Title: gacS, histidine kinase in Pseudomonas putida

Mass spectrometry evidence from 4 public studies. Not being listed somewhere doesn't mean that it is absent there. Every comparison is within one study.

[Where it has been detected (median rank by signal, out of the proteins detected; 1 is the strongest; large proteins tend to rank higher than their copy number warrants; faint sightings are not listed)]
- cultured cells	#1800 of 3200 (2 studies, 1300 to 2300)

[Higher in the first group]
- Pseudomonas putida KT2440 wild-type strain cultures; acetate vs glucose as carbon source: 4.3-fold (n=3)
- Pseudomonas putida KT2440 CRISPRi strains engineered for isoprenol production; CRISPRi PP_0813+PP_0814+PP_0815 vs control strain: 1.8-fold (n=3)